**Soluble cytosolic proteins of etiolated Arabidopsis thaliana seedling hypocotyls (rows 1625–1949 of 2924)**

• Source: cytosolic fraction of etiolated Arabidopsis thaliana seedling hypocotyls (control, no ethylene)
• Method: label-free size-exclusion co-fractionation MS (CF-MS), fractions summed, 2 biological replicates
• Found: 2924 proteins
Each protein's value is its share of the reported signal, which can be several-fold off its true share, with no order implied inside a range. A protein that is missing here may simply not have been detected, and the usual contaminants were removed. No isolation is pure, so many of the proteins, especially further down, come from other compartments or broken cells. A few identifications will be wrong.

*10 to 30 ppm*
2ODDC23.1 (Homoarginine-6-hydroxylase 2-ODD-C23.1) [Q84MB6]: usual location: cytoplasm and cytosol; ACLA-2 (ATP-citrate synthase alpha chain protein 2) [O22718]: usual location: cytoplasm and cytosol; AHB1 (Anaerobic nitrite reductase AHB1) [O24520]: usual location: cytoplasm and nucleus; ASNAP2 (Alpha-soluble NSF attachment protein 2) [Q9SPE6]: usual location: membrane; At1g05720 (Selenoprotein F) [AT1G05720]; At1g16210 (Coiled-coil domain-containing protein) [AT1G16210]; At1g21065 (Uncharacterized protein At1g21065) [AT1G21065]; At1g21630 (Calcium-binding EF hand family protein) [AT1G21630]; At1g24050 (At1g24050/T23E23_11) [AT1G24050]; At1g24300 (GYF domain-containing protein) [AT1G24300]; AT1G25570.1; At1g27030 (2-oxoadipate dioxygenase/decarboxylase) [AT1G27030]; At1g28350 (Tyrosine--tRNA ligase 2, cytoplasmic) [F4HWL4]: usual location: cytoplasm and cytosol; AT1G29250.1; At1g30300 ((thale cress) hypothetical protein) [AT1G30300]; At1g36730 (Probable eukaryotic translation initiation factor 5-1) [Q9C8F1]; At1g45150 (Alpha-1,6-mannosyl-glycoprotein 2-beta-N-acetylglucosaminyltransferase) [AT1G45150]; At1g70570 (Anthranilate phosphoribosyltransferase) [AT1G70570]; At1g78830 (EP1-like glycoprotein 2) [Q9ZVA2]: usual location: secreted and cell wall.
At1g78860 (EP1-like glycoprotein 4) [Q9ZVA5]: usual location: secreted and cell wall; At2g18110 (Elongation factor 1-delta 2) [Q9SI20]; At2g29300 (Tropinone reductase homolog At2g29300) [Q42182]; AT2G32090.1; At2g37020 (Translin family protein) [AT2G37020]; At2g44360 (Ecotropic viral integration site protein) [AT2G44360]; At2g46140 (Desiccation-related protein At2g46140) [O82355]; At3g04010 (glucan endo-1,3-beta-D-glucosidase) [AT3G04010]; AT3G07480.1; AT3G12915.1; At3g15360 (Thioredoxin M4, chloroplastic) [Q9SEU6]: usual location: plastid and chloroplast; At3g15810 (Protein LURP-one-related 12) [Q9LVZ8]; At3g29185 (Uncharacterized protein At3g29185) [AT3G29185]; At3g44820 (BTB/POZ domain-containing protein At3g44820) [Q9FYC8]; At3g49470 (Nascent polypeptide-associated complex subunit alpha-like protein 2) [Q94JX9]; At3g52390 (At3g52390) [AT3G52390]; At3g56460 (Enoyl reductase (ER) domain-containing protein) [AT3G56460]; At3g62810 ((thale cress) hypothetical protein) [AT3G62810]; At4g01897 (At4g01897) [AT4G01897].
At4g02580 (NADH dehydrogenase [ubiquinone] flavoprotein 2, mitochondrial) [O22769]: usual location: mitochondrion; At4g08520 (Coatomer subunit zeta-3) [Q8H1F4]: usual location: cytoplasm and Golgi; At4g10100 (Molybdopterin synthase sulfur carrier subunit) [Q9S7A3]: usual location: cytoplasm; At4g22235 (Defensin-like protein 95) [Q6NMS3]: usual location: secreted; At4g24730 (Manganese-dependent ADP-ribose/CDP-alcohol diphosphatase) [Q9SB68]; At4g26220 (Probable caffeoyl-CoA O-methyltransferase At4g26220) [Q9C5D7]; At4g34920 (Phosphatidylinositol-specific phospholipase C X domain-containing protein) [AT4G34920]; AT5G04750.1; At5g09620 (Octicosapeptide/Phox/Bem1p family protein) [AT5G09620]; At5g11340 (Acyl-CoA N-acyltransferases (NAT) superfamily protein) [AT5G11340]; At5g12320 ((thale cress) hypothetical protein) [AT5G12320]; At5g13450 (ATP synthase subunit O, mitochondrial) [Q96251]: usual location: mitochondrion; At5g14680 (Adenine nucleotide alpha hydrolases-like superfamily protein) [AT5G14680]; At5g18200 (ADP-glucose phosphorylase) [Q9FK51]; AT5G25780.1; At5g37475 (Eukaryotic translation initiation factor 3 subunit J) [AT5G37475]; At5g40190 (RNA ligase/cyclic nucleotide phosphodiesterase family protein) [AT5G40190]; At5g42100 (Glucan endo-1,3-beta-glucosidase 10) [Q9FHX5]: usual location: cell membrane and cell junction; AT5G43400.1.
At5g44440 (Berberine bridge enzyme-like 28) [Q9FI21]: usual location: secreted and cell wall; AT5G57860.3; At5g65860 (Protein arginine N-methyltransferase 2) [AT5G65860]; At5g67150 (HXXXD-type acyl-transferase family protein) [AT5G67150]; At5g67490 (Succinate dehydrogenase assembly factor 4, mitochondrial) [AT5G67490]; BGLU46 (Beta-glucosidase 46) [O80690]; BOLA1 (Protein BOLA1, chloroplastic) [Q682I1]: usual location: plastid and chloroplast; BSL1 (Serine/threonine-protein phosphatase BSL1) [Q8L7U5]: usual location: nucleus; bVPE (Vacuolar-processing enzyme beta-isozyme) [Q39044]: usual location: vacuole and protein storage vacuole; CBSX1 (CBS domain-containing protein CBSX1, chloroplastic) [O23193]: usual location: plastid and chloroplast; CCS (Copper chaperone for superoxide dismutase, chloroplastic/cytosolic) [Q9LD47]: usual location: plastid and chloroplast; CINV2 (Alkaline/neutral invertase CINV2) [Q67XD9]: usual location: cytoplasm and cytosol; CK1 (Probable choline kinase 1) [Q9M9H6]; CKS1 (Cyclin-dependent kinases regulatory subunit 1) [O23249]; CML42 (Calcium-binding protein CML42) [Q9SVG9]; CP29A (29 kDa ribonucleoprotein, chloroplastic) [Q43349]: usual location: plastid and chloroplast; CRK2 (Cysteine-rich receptor-like protein kinase 2) [Q9CAL3]: usual location: membrane; CUTA (Protein CutA, chloroplastic) [P93009]: usual location: plastid and chloroplast; CYS5 (Cysteine proteinase inhibitor 5) [Q41916]: usual location: secreted.
D2HGDH (D-2-hydroxyglutarate dehydrogenase, mitochondrial) [O23240]: usual location: mitochondrion; DAPB1 (4-hydroxy-tetrahydrodipicolinate reductase 1, chloroplastic) [O80574]: usual location: plastid and chloroplast; DCD (Bifunctional D-cysteine desulfhydrase/1-aminocyclopropane-1-carboxylate deaminase, mitochondrial) [F4HYF3]: usual location: mitochondrion; DDI1 (Protein DNA-DAMAGE INDUCIBLE 1) [Q1EBV4]: usual location: cytoplasm and cytosol; DLD (D-lactate dehydrogenase [cytochrome], mitochondrial) [Q94AX4]: usual location: mitochondrion; DSK2B (Ubiquitin domain-containing protein DSK2b) [Q9SII8]: usual location: nucleus and cytoplasm; EIF(ISO)4G1 (Eukaryotic translation initiation factor isoform 4G-1) [Q93ZT6]; EIF6-2 (Eukaryotic translation initiation factor 6-2) [Q9M060]: usual location: cytoplasm and nucleus; EML (Embryogenesis-like protein) [Q9M9H3]: usual location: nucleus; ENGASE1 (Cytosolic endo-beta-N-acetylglucosaminidase 1) [F4JZC2]: usual location: cytoplasm and cytosol; ERABP1 (Auxin-binding protein 1) [P33487]: usual location: endoplasmic reticulum and cell membrane; EXLA2 (Expansin-like A2) [Q9SVE5]: usual location: secreted; FATA2 (Oleoyl-acyl carrier protein thioesterase 2, chloroplastic) [Q9SV64]: usual location: plastid and chloroplast; FDC1 (Ferredoxin C 1, chloroplastic) [O23344]: usual location: plastid and chloroplast; FEN1 (Flap endonuclease 1) [O65251]: usual location: nucleus and nucleolus; FER3 (Ferritin-3, chloroplastic) [Q9LYN2]: usual location: plastid and chloroplast; FH (Frataxin, mitochondrial) [Q9ZR07]: usual location: mitochondrion; FKBP15-1 (Peptidyl-prolyl cis-trans isomerase FKBP15-1) [Q38935]: usual location: endoplasmic reticulum; FKGP (Bifunctional fucokinase/GDP-fucose pyrophosphorylase) [Q9LNJ9].
FTRC (Ferredoxin-thioredoxin reductase catalytic chain, chloroplastic) [Q9SJ89]: usual location: plastid and chloroplast; GASA7 (Gibberellin-regulated protein 7) [O82328]: usual location: secreted; GATB (Glutamyl-tRNA(Gln) amidotransferase subunit B, chloroplastic/mitochondrial) [Q9FV81]: usual location: mitochondrion and plastid; GEK1 (D-aminoacyl-tRNA deacylase) [Q9ZPQ3]: usual location: nucleus and cytoplasm; GRXS12 (Monothiol glutaredoxin-S12, chloroplastic) [Q8LBS4]: usual location: plastid and chloroplast; GWD1 (Alpha-glucan water dikinase 1, chloroplastic) [Q9SAC6]: usual location: plastid and chloroplast; HCS1 (Biotin--protein ligase 1, chloroplastic) [Q9SL92]: usual location: plastid and chloroplast; HEL (Hevein-like preproprotein) [P43082]: usual location: vacuole; HISN1B (ATP phosphoribosyltransferase 2, chloroplastic) [Q8GSJ1]: usual location: plastid and chloroplast; HO1 (Heme oxygenase 1, chloroplastic) [O48782]: usual location: plastid and chloroplast; HSP70-16 (Heat shock 70 kDa protein 16) [Q9SAB1]; INVB (Probable alkaline/neutral invertase B) [Q9SW48]; KDSA2 (2-dehydro-3-deoxyphosphooctonate aldolase 2) [Q6NQL4]: usual location: cytoplasm; LCD (L-cysteine desulfhydrase) [Q9M1R1]; LEA7 (Late embryogenesis abundant protein 7) [Q96270]: usual location: cytoplasm and cytosol; LFNR2 (Ferredoxin--NADP reductase, leaf isozyme 2, chloroplastic) [Q8W493]: usual location: plastid and chloroplast; LSM2 (Sm-like protein LSM2) [Q1H595]: usual location: cytoplasm and nucleus; LSM7 (Sm-like protein LSM7) [Q9SI54]: usual location: cytoplasm and nucleus; LTD (Protein LHCP TRANSLOCATION DEFECT) [Q8VY88]: usual location: plastid and chloroplast.
LTP1 (Non-specific lipid-transfer protein 1) [Q42589]: usual location: secreted and cell wall; LTP6 (Non-specific lipid-transfer protein 6) [Q9LDB4]; LTP8 (Non-specific lipid-transfer protein 8) [Q9ZPW9]; MES7 (Methylesterase 7) [O80472]; MIOX2 (Inositol oxygenase 2) [O82200]: usual location: cytoplasm; MLP328 (MLP-like protein 328) [Q9ZVF3]; MLP329 (MLP-like protein 329) [Q9ZVF2]; MNS3 (Mannosyl-oligosaccharide 1,2-alpha-mannosidase MNS3) [Q93Y37]: usual location: Golgi; MOCS2 (Molybdopterin synthase catalytic subunit) [O22827]: usual location: cytoplasm; NAPRT1/NAPRT2 (Nicotinate phosphoribosyltransferase 1) [Q8RWM2]; NIFS1 (Cysteine desulfurase, mitochondrial) [O49543]: usual location: mitochondrion; OBAP1B (Oil body-associated protein 1B) [Q8GWR2]; P4H5 (Prolyl 4-hydroxylase 5) [Q24JN5]: usual location: endoplasmic reticulum and Golgi; PAB4 (Polyadenylate-binding protein 4) [O22173]: usual location: cytoplasm and nucleus; PAL3 (Phenylalanine ammonia-lyase 3) [P45725]: usual location: cytoplasm; PAO3 (Polyamine oxidase 3) [Q9LYT1]: usual location: peroxisome; PAP17 (Purple acid phosphatase 17) [Q9SCX8]: usual location: secreted; PAT1 (Anthranilate phosphoribosyltransferase, chloroplastic) [Q02166]: usual location: plastid and chloroplast; PBB2 (Proteasome subunit beta type-7-B) [Q7DLS1]: usual location: cytoplasm and nucleus.
PBC2 (Proteasome subunit beta type-3-B) [O81153]: usual location: cytoplasm and nucleus; PDCB2 (PLASMODESMATA CALLOSE-BINDING PROTEIN 2) [Q9SD84]: usual location: cell membrane and cell junction; PER45 (Peroxidase 45) [Q96522]: usual location: secreted; PER53 (Peroxidase 53) [Q42578]: usual location: secreted; PFP-BETA2 (Pyrophosphate--fructose 6-phosphate 1-phosphotransferase subunit beta 2) [F4JGR5]: usual location: cytoplasm; PMD1 (Peroxisomal and mitochondrial division factor 1) [Q9LXR8]: usual location: peroxisome and mitochondrion; PMD2 (Peroxisomal and mitochondrial division factor 2) [Q9SHJ6]: usual location: mitochondrion; PMEI12 (Pectinesterase inhibitor 12) [Q9FJR5]: usual location: secreted and extracellular space; PMRT15 (Protein arginine N-methyltransferase 1.5) [Q8GWT4]: usual location: cytoplasm; PNP1 (Polyribonucleotide nucleotidyltransferase 1, chloroplastic) [Q8GZQ3]: usual location: plastid and chloroplast; PREP2 (Presequence protease 2, chloroplastic/mitochondrial) [Q8VY06]: usual location: plastid and chloroplast; PRN2 (Pirin-like protein 2) [Q9ZW82]: usual location: cytoplasm and cytosol; PSRP2 (Small ribosomal subunit protein cS22) [Q8VYM4]: usual location: plastid and chloroplast; PUB1 (Probable ubiquitin conjugation factor E4) [Q9LF41]: usual location: cytoplasm and nucleus; PUR7 (Phosphoribosylaminoimidazole-succinocarboxamide synthase, chloroplastic) [P38025]: usual location: plastid and chloroplast; PUX13 (Plant UBX domain-containing protein 13) [Q9C5G7]; PUX3 (Plant UBX domain-containing protein 3) [Q9SUG6]; RABC1 (Ras-related protein RABC1) [O23657]: usual location: cell membrane; RAD23A (Probable ubiquitin receptor RAD23a) [Q84L32]: usual location: nucleus and cytoplasm.
RAF1.1 (Rubisco accumulation factor 1.1, chloroplastic) [Q9LKR8]: usual location: plastid and chloroplast; RBG3 (Glycine-rich RNA-binding protein 3, mitochondrial) [Q9FNR1]: usual location: mitochondrion; RBP45A (Polyadenylate-binding protein RBP45A) [Q9FPJ8]: usual location: nucleus; RGTB1 (Geranylgeranyl transferase type-2 subunit beta 1) [Q84J75]; RPL10AA (Large ribosomal subunit protein uL1z) [Q8VZB9]; RPL13AB (Large ribosomal subunit protein uL13y) [Q9LRX8]; RPL15 (Large ribosomal subunit protein uL15c) [P25873]: usual location: plastid and chloroplast; RPL22B (Large ribosomal subunit protein eL22z) [Q9M9W1]; RPL22C (Large ribosomal subunit protein eL22y) [Q9FE58]; RPL35A/RPL35C (Large ribosomal subunit protein uL29z) [Q9SF53]; RPL35AD/RPL35AC (Large ribosomal subunit protein eL33x) [P51422]; RPL36B (Large ribosomal subunit protein eL36y) [Q9M352]; RPL37AC/RPL37AB (Large ribosomal subunit protein eL43y) [Q8RXU5]; RPL37B/RPL37C/RPL37A (Large ribosomal subunit protein eL37y) [Q43292]; RPL38A (Large ribosomal subunit protein eL38z/eL38y) [O22860]; RPL3A (Large ribosomal subunit protein uL3c) [Q9SKX4]: usual location: plastid and chloroplast; RPL7C (Large ribosomal subunit protein uL30x) [P60039]; RPN10 (26S proteasome non-ATPase regulatory subunit 4 homolog) [P55034]; RPN2A (26S proteasome non-ATPase regulatory subunit 1 homolog A) [O48844].
RPN3A (26S proteasome non-ATPase regulatory subunit 3 homolog A) [Q9LNU4]; RPN7 (26S proteasome non-ATPase regulatory subunit 6 homolog) [Q93Y35]; RPS10B (Small ribosomal subunit protein eS10y) [Q9FFS8]: usual location: cytoplasm; RPS10C (Small ribosomal subunit protein eS10x) [Q9LTF2]: usual location: cytoplasm; RPS11C (Small ribosomal subunit protein uS17x) [P42733]: usual location: cytoplasm; RPS12A (Small ribosomal subunit protein eS12z) [Q9S9P1]; RPS17 (Small ribosomal subunit protein uS17c) [P16180]: usual location: plastid and chloroplast; RPS19A (Small ribosomal subunit protein eS19z) [Q9SGA6]; RPS21B (Small ribosomal subunit protein eS21z) [Q9M337]; RPS24A (Small ribosomal subunit protein eS24z) [Q9SS17]; RPS27A/RPS27B (Small ribosomal subunit protein eS27z) [O64650]; RPS27AC (Ubiquitin-ribosomal protein eS31x fusion protein) [P59233]: usual location: cytoplasm and nucleus; RPS28A (Small ribosomal subunit protein eS28z/eS28y) [Q9SR73]; rps4 (Small ribosomal subunit protein uS4c) [P56799]: usual location: plastid and chloroplast; rps5 (Small ribosomal subunit protein uS5c) [P93014]: usual location: plastid and chloroplast; RPT1A (26S proteasome regulatory subunit 7 homolog A) [Q9SSB5]: usual location: cytoplasm and nucleus; RPT2A (26S proteasome regulatory subunit 4 homolog A) [Q9SZD4]: usual location: cytoplasm and p-body; SCPL20 (Serine carboxypeptidase-like 20) [Q8L7B2]: usual location: secreted; SDC (Serine decarboxylase) [Q9MA74]: usual location: cytoplasm and cytosol.
SDH2-3 (Succinate dehydrogenase [ubiquinone] iron-sulfur subunit 3, mitochondrial) [Q9FJP9]: usual location: mitochondrion; SGT1B (Protein SGT1 homolog B) [Q9SUT5]: usual location: cytoplasm and nucleus; SPPL3 (Signal peptide peptidase-like 3) [Q4V3B8]: usual location: endosome membrane; STIC2 (Nucleoid-associated protein At2g24020, chloroplastic) [O82230]: usual location: plastid and chloroplast; THRRS (Threonine--tRNA ligase, mitochondrial 1) [O04630]: usual location: mitochondrion and cytoplasm; TIG (Trigger factor-like protein TIG, Chloroplastic) [Q8S9L5]: usual location: plastid and chloroplast; TIL (Temperature-induced lipocalin-1) [Q9FGT8]: usual location: cell membrane and cytoplasm; TMN12 (Transmembrane 9 superfamily member 12) [F4JRE0]: usual location: endosome membrane and Golgi; TOC159 (Translocase of chloroplast 159, chloroplastic) [O81283]: usual location: plastid and chloroplast; TOPP8 (Serine/threonine-protein phosphatase PP1 isozyme 8) [O82734]: usual location: nucleus and cytoplasm; UBC27 (Ubiquitin-conjugating enzyme E2 27) [Q9FI61]; UBC36 (Ubiquitin-conjugating enzyme E2 36) [Q9FZ48]; UGLYAH ((S)-ureidoglycine aminohydrolase) [Q8GXV5]: usual location: endoplasmic reticulum; UGT71D1/UGT71D2 (UDP-glycosyltransferase 71D1) [O82383]; UGT76C5 (UDP-glycosyltransferase 76C5) [Q9FI97]; URE (Urease) [Q9SR52]; VPS32.1 (Vacuolar protein sorting-associated protein 32 homolog 1) [O82197]: usual location: endosome; WDR5A (COMPASS-like H3K4 histone methylase component WDR5A) [Q9M2Z2]: usual location: nucleus; WIN2 (Probable protein phosphatase 2C 59) [Q8RXV3].
XTH23 (Probable xyloglucan endotransglucosylase/hydrolase protein 23) [Q38910]: usual location: secreted and cell wall.

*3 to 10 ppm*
AGD9 (Probable ADP-ribosylation factor GTPase-activating protein AGD9) [Q9FIQ0]; AGT1 (Serine--glyoxylate aminotransferase) [Q56YA5]: usual location: peroxisome; AMI1 (Amidase 1) [Q9FR37]: usual location: cytoplasm and nucleus; AMY3 (Alpha-amylase 3, chloroplastic) [Q94A41]: usual location: plastid and chloroplast; APL3 (Glucose-1-phosphate adenylyltransferase large subunit 3, chloroplastic) [P55231]: usual location: plastid and chloroplast; APP2 (Aminopeptidase P2) [Q8RY11]: usual location: plastid and chloroplast; ARPN (Basic blue protein) [Q8LG89]: usual location: secreted and extracellular space; At1g08940 (Phosphoglycerate mutase-like protein AT74H) [O04035]; At1g18070 (T10F20.8 protein) [AT1G18070]; At1g20970 (Calponin-like domain protein) [AT1G20970]; At1g29350 (RNA polymerase II degradation factor-like protein (DUF1296)) [AT1G29350]; At1g32710 (Putative cytochrome c oxidase subunit 6b-like) [Q9LPJ2]: usual location: mitochondrion; AT1G36390.2; At1g62780 (Dimethylallyl, adenosine tRNA methylthiotransferase) [AT1G62780]; At1g71750 (Hypoxanthine phosphoribosyltransferase) [AT1G71750]; At1g72880 (AT1G72880 protein) [AT1G72880]; At1g77060 (Carboxyvinyl-carboxyphosphonate phosphorylmutase, chloroplastic) [O49290]: usual location: plastid and chloroplast; At2g21530 (At2g21530) [AT2G21530]; At2g26210 (Uncharacterized protein At2g26210) [AT2G26210]; At2g35010 (Thioredoxin O1, mitochondrial) [O64764]: usual location: mitochondrion; At2g35450 (Uncharacterized protein At2g35450) [AT2G35450]; At2g38710 (Uncharacterized protein At2g38710) [Q9ZVJ2]; At3g04480 (Diphthine--ammonia ligase) [AT3G04480]; At3g04600 (Tryptophan--tRNA ligase, cytoplasmic) [Q9SR15]: usual location: cytoplasm and cytosol; At3g06035 (Uncharacterized GPI-anchored protein At3g06035) [Q84MC0]: usual location: cell membrane; At3g13560 (Glucan endo-1,3-beta-glucosidase 4) [Q94CD8]: usual location: cell membrane; At3g18860 (Transducin family protein / WD-40 repeat family protein) [AT3G18860]; AT3G23760.1 (Transferring glycosyl group transferase).
At3g45740 (Hydrolase family protein / HAD-superfamily protein) [AT3G45740]; At3g47560 (Alpha/beta-Hydrolases superfamily protein) [AT3G47560]; At3g58530 (F-box protein At3g58530) [Q8LB33]; At4g14342/At3g23325 (Uncharacterized protein At4g14342) [P58728]; At4g15790 (Uncharacterized protein) [AT4G15790]; At4g16260 (Probable glucan endo-1,3-beta-glucosidase At4g16260) [Q8VZJ2]: usual location: secreted; At4g33540 (Metallo-beta-lactamase family protein) [AT4G33540]; At5g02550 ((thale cress) hypothetical protein) [AT5G02550]; At5g09550 (Guanosine nucleotide diphosphate dissociation inhibitor At5g09550) [Q9LXC0]; AT5G11720.1; At5g12240 (Uncharacterized protein) [AT5G12240]; At5g14540 (AT5G14540 protein) [AT5G14540]; At5g16940 (Carbon-sulfur lyase) [AT5G16940]; At5g19230 (Uncharacterized GPI-anchored protein At5g19230) [Q8GUL8]: usual location: cell membrane; At5g19680 (Protein phosphatase 1 regulatory inhibitor subunit PPP1R7 homolog) [Q84WJ9]; At5g20550 ((thale cress) hypothetical protein) [AT5G20550]; At5g22580 (Stress-response A/B barrel domain-containing protein At5g22580) [Q9FK81]; At5g28830 (Calcium-binding EF hand family protein) [AT5G28830]; At5g44320 (Eukaryotic translation initiation factor 3 subunit D) [AT5G44320]; At5g47190 (Large ribosomal subunit protein bL19cy) [Q8RXX5]: usual location: plastid and chloroplast; At5g54750 (Trafficking protein particle complex subunit) [AT5G54750]; BCAT6 (Branched-chain-amino-acid aminotransferase 6) [Q9LPM9]: usual location: cytoplasm; BGAL1 (Beta-galactosidase 1) [Q9SCW1]: usual location: secreted and extracellular space; CCT6B (T-complex protein 1 subunit zeta 2) [Q8L7N0]: usual location: cytoplasm; CHC2 (Clathrin heavy chain 2) [Q0WLB5]: usual location: cytoplasmic vesicle membrane and membrane; CKA2/CKA1 (Casein kinase II subunit alpha-2) [Q08466]: usual location: nucleus and nucleolus; COI1 (Coronatine-insensitive protein 1) [O04197]; COX17-1 (Cytochrome c oxidase copper chaperone 1) [Q9LJQ9]: usual location: mitochondrion.
CYP23 (Peptidyl-prolyl cis-trans isomerase CYP23) [Q8LDR3]: usual location: endoplasmic reticulum; DCP5 (Protein decapping 5) [Q9C658]: usual location: cytoplasm and p-body; DHDPS2 (4-hydroxy-tetrahydrodipicolinate synthase 2, chloroplastic) [Q9FVC8]: usual location: plastid and chloroplast; DIR6 (Dirigent protein 6) [Q9SUQ8]: usual location: secreted and extracellular space; ENDO3 (Endonuclease 3) [Q8LDW6]; ENODL17 (Early nodulin-like protein 17) [Q39131]: usual location: cell membrane; ETFB (Electron transfer flavoprotein subunit beta, mitochondrial) [Q9LSW8]: usual location: mitochondrion; GATC (Glutamyl-tRNA(Gln) amidotransferase subunit C, chloroplastic/mitochondrial) [F4JV80]: usual location: mitochondrion and plastid; GRH1 (GRR1-like protein 1) [Q9ZR12]: usual location: nucleus; GSTU16 (Glutathione S-transferase U16) [Q9XIF8]: usual location: cytoplasm and cytosol; GSTU8 (Glutathione S-transferase U8) [Q9SR36]: usual location: cytoplasm and cytosol; GTS1 (WD repeat-containing protein GTS1) [Q944S2]; GULLO5 (L-gulonolactone oxidase 5) [O81030]; HDA19 (Histone deacetylase 19) [O22446]: usual location: nucleus; HIRD11 (Dehydrin HIRD11) [Q9SLJ2]: usual location: cytoplasm and nucleus; HSP90-2 (Heat shock protein 90-2) [P55737]: usual location: cytoplasm; ILL1 (IAA-amino acid hydrolase ILR1-like 1) [P54969]: usual location: endoplasmic reticulum; ILL2 (IAA-amino acid hydrolase ILR1-like 2) [P54970]: usual location: endoplasmic reticulum; IMPDH (Inosine-5'-monophosphate dehydrogenase 1) [P47996]: usual location: cytoplasm; LAP3 (Leucine aminopeptidase 3, chloroplastic) [Q8RX72]: usual location: plastid and chloroplast; LIGB (Extradiol ring-cleavage dioxygenase) [Q949R4]; LON1 (Lon protease homolog 1, mitochondrial) [P93655]: usual location: mitochondrion; LRR1 (Leucine-rich repeat protein 1) [Q9FPJ5]; ORRM2 (Organelle RRM domain-containing protein 2, mitochondrial) [Q9FIU6]: usual location: mitochondrion; PAP8 (Purple acid phosphatase 8) [Q8VYZ2]: usual location: secreted; PCH1 (Protein PHOTOPERIODIC CONTROL OF HYPOCOTYL 1) [Q84V03]: usual location: nucleus; PDCB4/At1g26450 (PLASMODESMATA CALLOSE-BINDING PROTEIN 4) [Q93V72]: usual location: cell membrane and cell junction; PETJ (Cytochrome c6, chloroplastic) [Q93VA3]: usual location: plastid and chloroplast.
PFD5 (Prefoldin subunit 5) [P57742]: usual location: cytoplasm and nucleus; PME34 (Probable pectinesterase/pectinesterase inhibitor 34) [Q9M3B0]: usual location: membrane; PORA (Protochlorophyllide reductase A, chloroplastic) [Q42536]: usual location: plastid and chloroplast; PP2AA1 (Serine/threonine-protein phosphatase 2A 65 kDa regulatory subunit A alpha isoform) [Q38845]: usual location: cytoplasm and cytosol; PPA2 (Soluble inorganic pyrophosphatase 2) [P21216]: usual location: cytoplasm; PPD5 (PsbP domain-containing protein 5, chloroplastic) [P82715]: usual location: plastid and chloroplast; PPOX2 (Pyridoxine/pyridoxamine 5'-phosphate oxidase 2) [Q9ZPY1]; PSAE2 (Photosystem I reaction center subunit IV B, chloroplastic) [Q9S714]: usual location: plastid and chloroplast; PSBQ2 (Oxygen-evolving enhancer protein 3-2, chloroplastic) [Q41932]: usual location: plastid and chloroplast; PUR5 (Phosphoribosylformylglycinamidine cyclo-ligase, chloroplastic) [Q05728]: usual location: plastid and chloroplast; PYRR (Riboflavin biosynthesis protein PYRR, chloroplastic) [Q9STY4]: usual location: plastid and chloroplast; RAD52-1 (DNA repair RAD52-like protein 1, mitochondrial) [Q9FVV7]: usual location: mitochondrion and nucleus; RGP4 (Probable UDP-arabinopyranose mutase 4) [Q9LUE6]: usual location: cytoplasm and cytosol; RIBA2 (Monofunctional riboflavin biosynthesis protein RIBA 2, chloroplastic) [Q6NLQ7]: usual location: plastid and chloroplast; RPL28C (Large ribosomal subunit protein eL28y) [Q9M0E2]; RPL6 (Large ribosomal subunit protein uL6c) [O23049]: usual location: plastid and chloroplast; RPL7AA (Large ribosomal subunit protein eL8z) [P49692]; RPL8C (Large ribosomal subunit protein uL2x) [Q42064]; RPN11 (26S proteasome non-ATPase regulatory subunit 14 homolog) [Q9LT08]; rps11 (Small ribosomal subunit protein uS11c) [P56802]: usual location: plastid and chloroplast; RPS13 (Small ribosomal subunit protein uS13c) [P42732]: usual location: plastid and chloroplast; rps3 (Small ribosomal subunit protein uS3c) [P56798]: usual location: plastid and chloroplast; RPS30A (Small ribosomal subunit protein eS30z/eS30y/eS30x) [P49689]; RPT4A (26S proteasome regulatory subunit 10B homolog A) [Q9SEI3]: usual location: cytoplasm and nucleus; SEC24B (Protein transport protein SEC24 B) [Q9M291]: usual location: cytoplasmic vesicle and copii-coated vesicle membrane; TIF3K1 (Eukaryotic translation initiation factor 3 subunit K) [Q9SZA3]: usual location: cytoplasm; TL17 (Thylakoid lumenal 17.4 kDa protein, chloroplastic) [P81760]: usual location: plastid and chloroplast; TPS02 (Putative inactive (E)-beta-ocimene synthase, chloroplastic) [P0CJ42]: usual location: plastid and chloroplast.
UBC13 (Ubiquitin-conjugating enzyme E2 13) [Q42541]; UGT73B2 (UDP-glucosyl transferase 73B2) [Q94C57]; YCF54 (Protein YCF54, chloroplastic) [Q9LVM3]: usual location: plastid and chloroplast.